**TDP2 (Tyrosyl-DNA phosphodiesterase 2), Homo sapiens (entries 1 to 168 of 337)**

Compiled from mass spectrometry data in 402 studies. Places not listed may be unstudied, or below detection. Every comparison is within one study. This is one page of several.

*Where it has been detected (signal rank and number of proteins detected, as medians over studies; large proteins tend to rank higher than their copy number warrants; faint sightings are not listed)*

hESC-derived organoids  no. 850 of 7200 (1 study)
mammary xenograft tumor (Homo sapiens with Mus musculus)  no. 1100 of 8100 (1 study)
intestinal organoid monolayers (Homo sapiens with microbial community)  no. 1300 of 6300 (1 study)
MUTZ-3 cells  no. 1100 of 4200 (1 study)
NCI-H2030 cells  no. 1500 of 6200 (1 study)
intestine  no. 980 of 2600 (1 study)
soleus muscle  no. 1500 of 5800 (1 study)
jejunal mucosa  no. 1900 of 6400 (1 study)
prostate tumor orthograft (Homo sapiens with Mus musculus)  no. 1400 of 3100 (1 study)
VCaP cells  no. 1900 of 6300 (2 studies, 1900 to 2000)
jejunal enterocytes  no. 1900 of 6200 (1 study)
pancreatic neuroendocrine neoplasm  no. 2100 of 7000 (1 study)
colon goblet cells  no. 2200 of 6800 (1 study)
lymphoma cell lines  no. 2700 of 9100 (1 study)
pluripotent stem cells  no. 2300 of 5600 (1 study)
NLF cells  no. 1800 of 3600 (1 study)
NALM-6 cells  no. 2800 of 8100 (1 study)
Jurkat cells  no. 2600 of 6500 (13 studies, middle half 1900 to 3100)
OCI-AML2 cells  no. 2200 of 4400 (2 studies, 1500 to 2800)
MD55A3 cells  no. 2900 of 7700 (1 study)
U-937 cells  no. 2600 of 6100 (4 studies, 2100 to 4100)
neural stem cells  no. 3100 of 8400 (2 studies, 2100 to 4000)
iPSC-derived neurons  no. 3000 of 8100 (3 studies, 2900 to 4800)
H460 cells  no. 2800 of 6500 (1 study)
HEL cells  no. 2600 of 5500 (1 study)
colon  no. 2300 of 4400 (3 studies, 1900 to 3400)
KCNR cells  no. 3300 of 8700 (1 study)
MDA-MB-468 cells  no. 3300 of 8800 (2 studies, 3200 to 3400)
2-cell embryo  no. 2800 of 6100 (1 study)
colorectal tumor  no. 3200 of 8000 (2 studies, 2400 to 4000)
HD-MB03 cells  no. 2400 of 4300 (2 studies, 1700 to 3000)
LP-1 cells  no. 3200 of 8100 (1 study)
embryonic stem cells  no. 3300 of 8100 (4 studies, 1300 to 4600)
MAST109 cells  no. 3400 of 8700 (1 study)
induced pluripotent stem cells  no. 3300 of 7900 (11 studies, middle half 2900 to 3800)
imBMEP-A cells  no. 2200 of 3500 (1 study)
T cells  no. 2500 of 4400 (1 study)
MKL-1 cells (Homo sapiens with Merkel cell polyomavirus)  no. 2300 of 3900 (1 study)
OCI-Ly1 cells  no. 3300 of 7900 (1 study)
OECM-1 cells  no. 3000 of 6700 (1 study)
Kasumi-1 cells  no. 2700 of 5000 (2 studies, 2000 to 3300)
Ramos cells  no. 2800 of 5500 (4 studies, 2400 to 3200)
A2780 cells  no. 3200 of 7300 (3 studies, 3100 to 4300)
prostate cancer cells  no. 3700 of 9600 (1 study)
SEM cells  no. 3400 of 8100 (1 study)
A549 cells (Homo sapiens with Simian adenovirus Y25 with Severe acute respiratory syndrome coronavirus 2)  no. 3100 of 6400 (1 study)
BLM cells  no. 3400 of 7700 (1 study)
PeTa cells  no. 2300 of 3700 (1 study)
LPS141 cells  no. 3100 of 6600 (1 study)
colorectal adenoma  no. 2800 of 5200 (2 studies, 2400 to 3100)
Mast97 cells  no. 3600 of 8700 (1 study)
monocyte-derived macrophages  no. 2900 of 5800 (3 studies, 2100 to 3500)
A673 cells  no. 3100 of 6300 (1 study)
mobilized peripheral blood CD34+ cells  no. 3600 of 8300 (1 study)
GP2d cells  no. 3100 of 6200 (1 study)
DU145 cells  no. 3100 of 6200 (2 studies, 2800 to 3400)
neuroblastoma cells  no. 2400 of 3800 (1 study)
A549-ACE2 cells  no. 3000 of 5700 (2 studies, 2800 to 3100)
MOLT-4 cells  no. 3000 of 5600 (2 studies, 2500 to 3400)
K562 cells  no. 3200 of 6500 (18 studies, middle half 2900 to 3400)
Caco-2 cells  no. 2900 of 5200 (5 studies, 980 to 3800)
U1 cells (Homo sapiens with Human immunodeficiency virus 1)  no. 3200 of 6400 (1 study)
SK-MEL-239 cells  no. 2700 of 4700 (1 study)
Flp-In T-REx 293 cells  no. 3700 of 8300 (1 study)
cerebral organoids  no. 3500 of 7700 (2 studies, 3100 to 3900)
DAOY cells  no. 3100 of 5900 (2 studies, 2700 to 3400)
NBL-S cells  no. 2500 of 3900 (1 study)
MIA PaCa-2 cells  no. 3600 of 7800 (2 studies, 2900 to 4200)
WaGa cells (Homo sapiens with Merkel cell polyomavirus)  no. 2600 of 4200 (1 study)
macrophages  no. 2500 of 3900 (1 study)
U2OS cells  no. 3500 of 7600 (7 studies, 3000 to 5100)
MelJuSo cells  no. 3300 of 6700 (1 study)
LS180 cells  no. 4200 of 11000 (1 study)
PLB-985 cells  no. 3100 of 5900 (1 study)
colon organoids  no. 3500 of 7500 (1 study)
CaOV3 cells  no. 2900 of 5000 (1 study)
embryoid bodies  no. 4000 of 9500 (1 study)
OPM-2 cells  no. 3700 of 8100 (1 study)
OVCAR-8 cells  no. 3300 of 6300 (2 studies, 2000 to 4600)
OV81.2 cells  no. 3500 of 7200 (1 study)
MFM223 and MDA-MB-231 cells  no. 3500 of 6900 (1 study)
Caco-2 cells (Homo sapiens with Severe acute respiratory syndrome coronavirus 2)  no. 3000 of 5100 (4 studies, 2500 to 3900)
cancer cell lines  no. 3500 of 6900 (2 studies, 3100 to 3900)
HEK293T cells  no. 3500 of 7000 (20 studies, middle half 3000 to 4100)
Hep3B2.1-7 cells  no. 3400 of 6600 (1 study)
liver metastasis  no. 3500 of 7000 (1 study)
LS174T cells  no. 3300 of 6000 (1 study)
neural progenitor cells  no. 3600 of 7500 (2 studies, 3200 to 4000)
293T cells  no. 3700 of 7600 (1 study)
SW1463 cells  no. 3900 of 8600 (1 study)
293T cells (Homo sapiens with Severe acute respiratory syndrome coronavirus 2)  no. 3700 of 7600 (1 study)
MM.1S cells  no. 3400 of 6400 (6 studies, 2700 to 3900)
SNU-423 cells  no. 3400 of 6600 (1 study)
Burkitt lymphoma tumor  no. 2900 of 4900 (1 study)
SK-N-BE(2) cells  no. 3500 of 6800 (2 studies, 3200 to 3700)
SNU-C5 cells (Homo sapiens with Escherichia coli)  no. 4100 of 9100 (1 study)
trophectoderm-like cells  no. 3900 of 8600 (1 study)
HCT116 cells  no. 3500 of 6700 (18 studies, middle half 2900 to 4000)
22Rv1 cells  no. 3400 of 6300 (4 studies, 2600 to 4200)
HAP1 cells  no. 3600 of 7200 (7 studies, 3200 to 4600)
Huh7 cells (Homo sapiens with Severe acute respiratory syndrome coronavirus 2)  no. 3700 of 7600 (1 study)
IGROV1 cells  no. 3100 of 5200 (1 study)
Huh7 cells  no. 3800 of 7600 (7 studies, 1400 to 5400)
A549 cells  no. 3700 of 7300 (17 studies, middle half 3400 to 4600)
cultured breast cell line  no. 3600 of 6900 (1 study)
leukemic stem/progenitor cells  no. 3800 of 7800 (1 study)
SW620 cells  no. 3600 of 6800 (3 studies, 1800 to 4200)
SK-MEL-147 cells  no. 3900 of 8000 (1 study)
HepG2 cells  no. 3800 of 7700 (13 studies, middle half 3400 to 4600)
SUM159PT cells  no. 3600 of 6800 (2 studies, 2300 to 4900)
HEK293 cells  no. 3700 of 7200 (23 studies, middle half 3300 to 4400)
A-498 cells  no. 3800 of 7400 (1 study)
DLD-1 cells  no. 4100 of 8900 (3 studies, 2800 to 5600)
Mono-Mac-6 cells  no. 3400 of 6000 (1 study)
SNU-C5 cells  no. 3900 of 8000 (1 study)
1321N1 cells  no. 4600 of 11000 (1 study)
Huh7 cells (Homo sapiens with SARS coronavirus)  no. 3500 of 6500 (1 study)
Merkel cell carcinoma xenograft tumor (Homo sapiens with Mus musculus)  no. 4500 of 11000 (1 study)
pancreatic islets  no. 3700 of 6900 (1 study)
PL-21 cells  no. 3400 of 5700 (1 study)
A549-ACE2 cells (Homo sapiens with Severe acute respiratory syndrome coronavirus 2)  no. 3300 of 5700 (3 studies, 2900 to 3900)
SaOS-2 cells  no. 3700 of 7000 (1 study)
H441 cells  no. 3900 of 7700 (2 studies, 3600 to 4200)
iPSC-derived midbrain progenitor cells  no. 3600 of 6700 (1 study)
Ewing sarcoma cells  no. 3800 of 7300 (1 study)
TEX cells  no. 3700 of 6800 (1 study)
ovarian tumor  no. 4300 of 8900 (1 study)
MM6 cells  no. 3500 of 5900 (1 study)
Flp-In 293 cells  no. 4000 of 7700 (1 study)
JeKo-1 cells  no. 3400 of 5500 (1 study)
ovarian clear cell carcinoma cells  no. 3600 of 6100 (1 study)
HEK293 Flp-In cells  no. 4200 of 8400 (1 study)
MEL202 R625G-DEG cells  no. 4100 of 7900 (1 study)
RS4;11 cells  no. 3500 of 5800 (1 study)
HT-1080 cells  no. 4300 of 8500 (2 studies, 4100 to 4500)
NB4 cells  no. 3600 of 6000 (1 study)
EBC-1 cells  no. 3900 of 7100 (1 study)
PC-3 cells  no. 4000 of 7500 (4 studies, 3300 to 4500)
KG-1 cells  no. 3600 of 6000 (1 study)
HCT-15 cells  no. 3600 of 5900 (2 studies, 3100 to 4000)
MOLM-13 cells  no. 4100 of 7600 (2 studies, 3900 to 4300)
NCI-H1975 cells  no. 4200 of 7900 (1 study)
iPSC-derived cardiac cells  no. 3900 of 6800 (1 study)
SW480 cells  no. 4200 of 7900 (5 studies, 4000 to 4500)
RKO cells  no. 3600 of 5900 (5 studies, 2300 to 3900)
CD34+ hematopoietic stem/progenitor cells  no. 3900 of 7000 (1 study)
MDA-MB-231 cells  no. 4000 of 7100 (8 studies, middle half 3800 to 4600)
iPSC-derived cardiomyocytes  no. 4400 of 8600 (2 studies, 3700 to 5100)
Huh7 cells (Homo sapiens with MERS coronavirus)  no. 3900 of 6900 (1 study)
iPSC-derived dopaminergic neurons  no. 4500 of 8800 (1 study)
SCaBER cells  no. 3500 of 5400 (1 study)
LM2 cells  no. 4100 of 7400 (1 study)
GAMG cells  no. 4100 of 7400 (1 study)
CD4+ T cells  no. 4300 of 7700 (2 studies, 3200 to 5300)
NT2-D1 cells  no. 3400 of 4800 (1 study)
colorectal cancer organoids  no. 3900 of 6300 (2 studies, 3500 to 4200)
K029A cells  no. 3800 of 6300 (1 study)
SK-MEL-2 cells  no. 3900 of 6600 (1 study)
Calu-3 cells (Homo sapiens with Severe acute respiratory syndrome coronavirus 2)  no. 4200 of 7400 (3 studies, 3300 to 4300)
EOL-1 cells  no. 3700 of 5900 (1 study)
MEG-01 cells  no. 4200 of 7300 (2 studies, 3700 to 4700)
OCI-AML5 cells  no. 3800 of 5900 (1 study)
HMy2.C1R cells  no. 4300 of 7700 (1 study)
SH-SY5Y cells  no. 4300 of 7500 (12 studies, middle half 3700 to 4700)
patient-derived tumoroids  no. 4000 of 6600 (1 study)
SK-BR-3 cells  no. 3700 of 5700 (2 studies, 3600 to 3800)
iPSC-derived neuronal cells  no. 4300 of 7600 (1 study)
blastocyst  no. 3800 of 5800 (1 study)